Pseudomonas aeruginosa PA1440 (YecA family protein) [Q9I3Q7]

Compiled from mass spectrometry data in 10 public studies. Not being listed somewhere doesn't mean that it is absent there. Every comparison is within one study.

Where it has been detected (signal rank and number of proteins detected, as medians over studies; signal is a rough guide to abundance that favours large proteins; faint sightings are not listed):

- cultured cells; rank 840 of 2800 (7 studies, 61 to 2000)
- intracellular in epithelial cells (Pseudomonas aeruginosa with Homo sapiens); rank 1800 of 4200 (1 study)
- cultured cells (Pseudomonas aeruginosa with Pseudomonas phage phiKZ); rank 1600 of 3000 (2 studies, 1100 to 2100)
- cultured cells (Pseudomonas aeruginosa with Pseudomonas phage WCHPA-P1); rank 1900 of 3400 (1 study)

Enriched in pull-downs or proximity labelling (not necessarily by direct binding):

- heme probe IW02 vs DMSO [probe-labelled, biotin-enriched proteins from Pseudomonas aeruginosa PAO1 cells]: 3.4x (n=4)